# MRI1.6 (BNR/Asp-box repeat family protein) in Arabidopsis thaliana

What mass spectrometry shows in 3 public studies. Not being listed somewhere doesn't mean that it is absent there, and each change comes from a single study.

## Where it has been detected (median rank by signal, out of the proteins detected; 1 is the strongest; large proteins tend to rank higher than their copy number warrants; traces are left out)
seed | rank 3200 of 7800 (1 study)
seedling | rank 3400 of 6800 (1 study)

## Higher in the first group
seeds of Arabidopsis thaliana accession Cvi-0 | imbibed (48 h) vs after-ripened seeds, monosomal fraction | 3.2-fold (n=3)
seeds of Arabidopsis thaliana accession Cvi-0 vs seeds of Arabidopsis thaliana accession Col-0 | Cvi-0 vs Col-0, imbibed seeds, monosomal fraction | 2.3-fold (n=3)